# Danio rerio ATPase family AAA domain-containing 3 (atad3b)

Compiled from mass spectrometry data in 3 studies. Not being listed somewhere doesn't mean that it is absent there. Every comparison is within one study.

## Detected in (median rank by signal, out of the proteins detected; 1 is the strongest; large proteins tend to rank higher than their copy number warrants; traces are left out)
- embryo | #860 of 7700 (1 study)
- larval trunk | #1700 of 5700 (1 study)
- larva | #910 of 1300 (1 study)